**ETV3 (ETS translocation variant 3), Homo sapiens [P41162]**

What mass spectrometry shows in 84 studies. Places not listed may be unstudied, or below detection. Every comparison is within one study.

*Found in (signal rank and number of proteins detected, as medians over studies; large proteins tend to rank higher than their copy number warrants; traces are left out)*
  A375 cells [#3200 of 8500 (2 studies, 2800 to 3500)]
  skin tumor [#3100 of 6500 (1 study)]
  SW480 cells [#3400 of 7700 (4 studies, 1200 to 4400)]
  monocyte-derived mature dendritic cells [#2600 of 3800 (1 study)]
  NCI-H929 cells [#4300 of 8500 (1 study)]
  trophectoderm-like cells [#4400 of 8600 (1 study)]
  HT-1080 cells [#4400 of 8900 (1 study)]
  K029A cells [#3800 of 6600 (1 study)]
  A2780 cells [#4100 of 7300 (1 study)]
  A549 cells [#4400 of 7900 (1 study)]
  22Rv1 cells [#3900 of 6100 (2 studies, 3000 to 4900)]
  HCT116 cells [#5000 of 9900 (2 studies, 4000 to 6000)]
  pancreatic cancer cells [#4000 of 6300 (1 study)]
  SK-MEL-28 cells [#5400 of 11000 (1 study)]
  JJN-3 cells [#4900 of 8400 (1 study)]
  SEM cells [#4800 of 8100 (1 study)]
  MD55A3 cells [#4800 of 7700 (1 study)]
  1321N1 cells [#5700 of 11000 (1 study)]
  U2OS cells [#5100 of 8700 (1 study)]
  OPM-2 cells [#5100 of 8100 (1 study)]
  induced pluripotent stem cells [#5000 of 7700 (2 studies, 4600 to 5300)]
  NCI-H660 cells [#5600 of 9500 (1 study)]
  D283 Med cells [#5700 of 9600 (1 study)]
  Merkel cell carcinoma xenograft tumor (Homo sapiens with Mus musculus) [#6100 of 11000 (1 study)]
  MDA-MB-468 cells [#6200 of 11000 (1 study)]
  MCF7 cells [#5700 of 8900 (1 study)]
  MEL202 R625G-DEG cells [#5400 of 7900 (1 study)]
  HEK293 cells [#6800 of 11000 (1 study)]
  prostate cancer cells [#6700 of 9600 (1 study)]
  Huh7 cells [#7200 of 11000 (1 study)]

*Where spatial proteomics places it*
  nucleus [U2OS cells, NCI-H1568 cells, NCI-H1975 cells, NCI-H2009 cells]
  nucleosol [HCC827 cells, NCI-H322 cells]

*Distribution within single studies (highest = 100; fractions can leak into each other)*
  autonomic ganglia cancer cell lines 100, pancreas cancer cell lines 66, skin cancer cell lines 62, upper aerodigestive tract cancer cell lines 60, down to thyroid cancer cells 29
  HCC1187 cells 100, HCC1954 cells 75, HCC1569 cells 61, HCC1937 cells 56, down to BT-549 cells 29
  HCC1599 cells 100, MDA-MB-453 cells 86, SUM185PE cells 72, HCC1937 cells 66, down to BT-549 cells 44
  TALL-104 cells 100, CCRF-HSB-2 cells 82, DND-41 cells 80, SEM cells 80, down to CCRF-CEM cells 40

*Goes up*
  human A375 melanoma cells | CR-1-31-B (10 nM, 36 h) vs DMSO | 1.6× (n=4)
  human A549 cells | NS1 G184R vs NS1 G184 virus (dsRNA-binding mutant, F103/M106 background) | 1.8× (n=6)
  human A549 cells | influenza A virus infection (18 h) vs mock | 1.7× (n=3)
  embryoid bodies differentiated from human hi12 iPSCs vs human hi12 induced pluripotent stem cells | embryoid bodies vs iPSCs | 1.4× (n=3)
  subcellular fractions of human fibroblast cells | Sendai virus infection vs uninfected | 1.6× (n=3)
  human fibroblast cells | Sendai virus (4 h) vs uninfected | 1.5× (n=2)
  human fibroblast cells | Sendai virus (6 h) vs uninfected | 2.5× (n=2)
  human fibroblast cells | Sendai virus (8 h) vs uninfected | 3× (n=2)
  human HEK293 Flp-In T-REx cells with tetracycline-induced KRAS-APEX2 fusion | KRAS G13D vs wild-type KRAS expression | 1.6× (n=3)
  human HFFF-TERT fibroblasts | MG132 (from 2 h after infection) vs no MG132, in vaccinia virus infection at 12 h | 2.2× (n=3)
  human HT-1080 fibrosarcoma cells | elesclomol with CuCl2 vs vehicle (DMSO) | 1.4× (n=3)
  human IMR90 lung fibroblasts | 8 uM Bortezomib (4 h) vs untreated, proliferative cells | 2× (n=4)
  human IMR90 lung fibroblasts | 8 uM Bortezomib (4 h) vs untreated, senescent cells | 2.3× (n=4)
  preterm infant-derived intestinal epithelial organoid monolayers | LPS and flagellin (3 h) vs untreated | 1.5× (n=30)
  human iPSC-derived macrophages (KOLF2 line) differentiated in culture | LPS (6 h) vs unstimulated | 3× (n=3)
  human Ff-I01 iPSCs differentiated into hepatocyte-like cells in 2D culture | day 4 of differentiation vs day 0 iPSCs | 3× (n=2)
  human Ff-I01 iPSCs differentiated into hepatocyte-like cells in 2D culture | day 7 of differentiation vs day 0 iPSCs | 2.1× (n=3)
  human Ff-I01 iPSCs differentiated into hepatocyte-like cells in 2D culture | day 9 of differentiation vs day 0 iPSCs | 1.7× (n=3)
  human Ff-I01 iPSCs differentiated into hepatocyte-like cells in 2D culture | day 11 of differentiation vs day 0 iPSCs | 1.7× (n=3)
  human Ff-I01 iPSCs differentiated into hepatocyte-like cells in 2D culture | day 17 of differentiation vs day 0 iPSCs | 3.1× (n=2)
  human KM-12 colorectal cancer cells | 100 nM CG-428 (2 h) vs DMSO | 1.6× (n=3)
  human MCF7 breast cancer cells | co-culture with MDA-MB-231 cells (24 h, Transwell) vs culture alone | 1.3× (n=3)
  human monocyte-derived dendritic cells differentiated in culture from blood monocytes | LPS (4 h) vs untreated | 2.8× (n=5)
  PMA-differentiated human THP-1 macrophages | heat-inactivated MVA (12 h) vs mock-infected (12 h) | 2× (n=2)
  human U1 promonocytic cells latently infected with HIV-1 | DON vs untreated | 1.5× (n=3)
  human U1 promonocytic cells latently infected with HIV-1 | DON plus prostratin vs untreated | 1.7× (n=3)
  human U251 glioblastoma cells under continuous temozolomide treatment | temozolomide for 6 days vs untreated | 2× (n=5)

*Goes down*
  human A375 melanoma cells | vemurafenib (24 h) vs untreated | 2.1× (n=3)
  human HEK293T cells | NDUFA8 knockout vs wild type | 2.6× (n=3)
  human HEK293T cells | NDUFAF1 knockout vs wild type | 2.7× (n=3)
  human HepG2 hepatoma cells | acetaminophen vs DMSO vehicle | 2.2× (n=3)
  human HepG2 hepatoma cells | diclofenac vs DMSO vehicle | 3.2× (n=3)
  human Huh7 cells | 10 µM DUBTAC A1 (48 h) vs DMSO | 2× (n=3)
  proliferative early-passage human IMR90 lung fibroblasts | Inflachromene (5 days) vs untreated | 1.7× (n=3)
  human iPSC-derived cells carrying doxycycline-inducible NGN2, cultured feeder-free | day 14 of neuronal induction vs undifferentiated iPSCs | quantified only in iPSC (n=3)
  human KOLF2.1J iPSCs differentiated into neurons in culture | day 7 of neuronal differentiation vs undifferentiated iPSCs | 1.8× (n=5)
  human KOLF2.1J iPSCs differentiated into neurons in culture | day 10 of neuronal differentiation vs undifferentiated iPSCs | 3.1× (n=5)
  human KOLF2.1J iPSCs differentiated into neurons in culture | day 14 of neuronal differentiation vs undifferentiated iPSCs | 140× (n=5)
  human KOLF2.1J iPSCs differentiated into neurons in culture | day 21 of neuronal differentiation vs undifferentiated iPSCs | quantified only in day 0 (n=5)
  human LNCaP prostate cancer cells vs human RWPE-1 benign prostate epithelial cells | LNCaP prostate cancer cells vs benign RWPE-1 cells, both in MEM | quantified only in RWPE-1 MEM (n=3)
  human PANC-1 pancreatic cancer cells | RMC-7977 (168 h) vs DMSO | 1.8× (n=3)
  human PC3 prostate cancer cells vs human RWPE-1 benign prostate epithelial cells | PC3 prostate cancer cells vs benign RWPE-1 cells, both in MEM | quantified only in RWPE-1 MEM (n=3)
  human PC3 cells | compound T (48 h) vs DMSO | 1.8× (n=3)
  human SH-SY5Y neuroblastoma cells | differentiation for 10 days vs undifferentiated, wild type | 2.2× (n=3)
  human SW620 colorectal adenocarcinoma cells vs human SW480 colorectal adenocarcinoma cells | SW620 vs SW480 cells | 1.6× (n=3)
  PMA-differentiated human THP-1 macrophages | MVA infection (4 h) vs mock-infected (4 h) | 1.6× (n=2)

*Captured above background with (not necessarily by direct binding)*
  anti-FLAG pull-downs from human HCT116 colon cancer cells | FLAG-MAPK1 pull-down vs empty vector pull-down | 3.7× (n=6)
  APEX proximity-labelling streptavidin pull-downs from human HEK293 cells expressing mu-opioid receptor | EYA4-APEX vs cytosolic APEX | 6× (n=3)
  streptavidin pull-downs of biotinylated proteins from human HEK293T cells | N-terminal BirA-PAX3-FOXO1 proximity labelling vs BirA alone | quantified only in N-BirA PAX3-FOXO1 (n=4)
  streptavidin pull-downs of biotinylated proteins from human HEK293T cells | C-terminal BirA-PAX3-FOXO1 proximity labelling vs BirA alone | quantified only in C-BirA PAX3-FOXO1 (n=4)
  anti-GFP pull-downs from human HEK293T cells transiently expressing GFP-fusion proteins | GFP-TRIB3 N-terminal deletion pull-down vs GFP alone | quantified only in TRIB3 dN (n=3)
  anti-GFP pull-downs from human HEK293T cells transiently expressing GFP-fusion proteins | GFP-TRIB3 C-terminal deletion pull-down vs GFP alone | quantified only in TRIB3 dC (n=3)
  streptavidin pull-downs of biotinylated proteins from human HEK293T cells expressing miniTurbo fusions | MAFG miniTurbo pull-down (DMSO) vs NLS-miniTurbo control | quantified only in MAFG DMSO (n=2)
  anti-FLAG pull-downs from human HKE3 colon cancer cells | FLAG-MAPK1 pull-down vs empty vector pull-down | 2.2× (n=6)
  streptavidin pull-downs from human cells with doxycycline-induced NRAS Q61R expression after 14 days of senescence induction | 673A-MA probe pull-down vs DMSO no-probe control | quantified only in 673A-MA probe (n=4)

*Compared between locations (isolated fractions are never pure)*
  Homo sapiens CD4+ T cells | nucleus vs cytosol, resting cells | 3.2× higher (n=3)

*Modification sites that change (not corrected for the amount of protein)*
  S139 phosphorylation (P41162): human 59M ovarian cancer cells | CT45 siRNA vs control siRNA, untreated | 1.8× lower (n=4)
  S139 phosphorylation (P41162): human BL-2 Burkitt lymphoma cells | 30 min anti-IgM stimulation vs unstimulated, both with DMSO solvent | 3.4× higher (n=2)
  S139 phosphorylation (P41162): human BT-474 cells | 10% serum (10 min) vs untreated | 1.8× higher (n=4)
  S139 phosphorylation (P41162): human HaCaT cells | 10% serum (10 min) vs untreated | 4.5× higher (n=4)
  S139 phosphorylation (P41162): human HepG2 cells | 10% serum (10 min) vs untreated | 2× higher (n=4)
  S139 phosphorylation (P41162): human Jurkat T cells | activation for 18 h vs unstimulated | 3.5× higher (n=3)
  S139 phosphorylation (P41162): human MM.1S multiple myeloma cells | 18 nM carfilzomib (24 h) vs DMSO | 3.4× higher (n=3)
  S139 phosphorylation (P41162): human PANC-1 pancreatic carcinoma cells | vvDD-IL2 vaccinia virus infection vs mock | 1.6× lower (n=4)
  S139 phosphorylation (P41162): human WM239a melanoma cells stably expressing BRAF V600E | trametinib (1 µM, 2 h) vs DMSO | 12× lower (n=4)
  S139 phosphorylation (P41162): human WM239a melanoma cells stably transfected with empty vector | 100 nM trametinib (2 h) vs DMSO | 37× lower (n=4)
  S159 phosphorylation (P41162): human BL-2 Burkitt lymphoma cells | 30 min anti-IgM stimulation vs unstimulated, both with DMSO solvent | 1.3× higher (n=2)
  S159 phosphorylation (P41162): human BT-474 cells | 10% serum (10 min) vs untreated | 3× higher (n=4)
  S159 phosphorylation (P41162): human HaCaT cells | 10% serum (10 min) vs untreated | 2.9× higher (n=4)
  S159 phosphorylation (P41162): human OVCAR5 ovarian cancer cells | cisplatin for 24 h vs untreated, V5 control cells | 5.3× lower (n=4)
  S159 phosphorylation (P41162): human skin-derived mast cells cultured from skin | SCF (30 min) vs untreated | 2.6× higher (n=3)
  S159 phosphorylation (P41162): human skin-derived mast cells cultured from foreskin tissue | SCF (30 min) vs untreated | 2.6× higher (n=3)
  S159 phosphorylation (P41162): human SW-480 colorectal adenocarcinoma cells | LB-100 (4 µM, 12 h) vs untreated | 2.2× lower (n=4)
  S245 phosphorylation (P41162): human RPE-1 retinal pigment epithelial cells | DYRK1A(WT)-SFB overexpression vs parental | 1.4× lower (n=4)
  S245 phosphorylation (P41162): human RPE-1 retinal pigment epithelial cells | kinase-dead DYRK1A(K188R)-SFB vs wild-type DYRK1A-SFB overexpression | 1.3× higher (n=4)
  S245 phosphorylation (P41162): human SW-480 colorectal adenocarcinoma cells | LB-100 (4 µM, 12 h) vs untreated | 1.8× lower (n=4)
  S245 and/or S250 phosphorylation (P41162): human BT-474 cells | 10% serum (10 min) vs untreated | 2.3× higher (n=4)
  S245 and/or S250 phosphorylation (P41162): human DLD-1 cells | 10% serum (10 min) vs untreated | 1.6× higher (n=4)
  S245 and/or S250 phosphorylation (P41162): human HaCaT cells | 10% serum (10 min) vs untreated | 3.7× higher (n=4)
  S245 and/or S250 phosphorylation (P41162): human HepG2 cells | 10% serum (10 min) vs untreated | 2× higher (n=4)
  S245 and/or S250 phosphorylation (P41162): human OVCAR5 ovarian cancer cells | cisplatin for 24 h vs untreated, V5 control cells | 1.8× higher (n=4)
  S245 and/or S250 phosphorylation (P41162): human OVCAR5 ovarian cancer cells | cisplatin for 24 h vs untreated, V5-CT45 cells | 2× higher (n=4)
  S245 and/or S250 phosphorylation (P41162): human SH-SY5Y neuroblastoma cells, serum-starved for 4 h | 1Ins analog (10 nM, 15 min) vs unstimulated | 1.5× higher (n=6)
  S250 phosphorylation (P41162): human HCT116 cells | Salmonella infection (30 min) vs uninfected | 2.1× lower (n=3)
  S250 phosphorylation (P41162): human HCT116 cells | Salmonella infection (2 h) vs uninfected | 2.1× lower (n=3)
  S250 phosphorylation (P41162): human RPE-1 retinal pigment epithelial cells | DYRK1A(WT)-SFB overexpression vs parental | 1.5× lower (n=4)
  S250 phosphorylation (P41162): human RPE-1 retinal pigment epithelial cells | kinase-dead DYRK1A(K188R)-SFB vs wild-type DYRK1A-SFB overexpression | 1.4× higher (n=4)
  S250 phosphorylation (P41162): human SW-480 colorectal adenocarcinoma cells | LB-100 (4 µM, 12 h) vs untreated | 1.8× lower (n=4)
  S29 phosphorylation (P41162): human BL-2 Burkitt lymphoma cells | 30 min anti-IgM stimulation vs unstimulated, both with DMSO solvent | 5.9× higher (n=2)
  S29 phosphorylation (P41162): human MIA PaCa-2 pancreatic cancer cells | MRTX1257 (24 h) vs DMSO | 1.7× lower (n=4)
  S29 phosphorylation (P41162): human OVCAR-8 ovarian cancer cells | brigatinib (2.5 µM, 1 h) vs untreated | 3.6× lower (n=3)
  S29 phosphorylation (P41162): human OVCAR-8 ovarian cancer cells | brigatinib (2.5 µM, 24 h) vs untreated | 2.6× lower (n=3)
  S29 phosphorylation (P41162): human RPE-1 retinal pigment epithelial cells | kinase-dead DYRK1A(K188R)-SFB vs wild-type DYRK1A-SFB overexpression | 1.6× higher (n=4)
  S315 phosphorylation (P41162): human HepG2 cells | 10% serum (10 min) vs untreated | 16× higher (n=4)
  S365 phosphorylation (P41162): human DLD-1 cells | 10% serum (10 min) vs untreated | 3.5× higher (n=4)
  S365 phosphorylation (P41162): human HaCaT cells | 10% serum (10 min) vs untreated | 3× higher (n=4)
  T157 phosphorylation (P41162): human cardiac myocytes (HCM) in culture | 10% serum (10 min) vs untreated | 2.1× higher (n=4)
  T157 phosphorylation (P41162): human ML-1 cells | 10% serum (10 min) vs untreated | 3.5× higher (n=4)
  T161 phosphorylation (P41162): human BT-474 cells | 10% serum (10 min) vs untreated | 4.9× higher (n=4)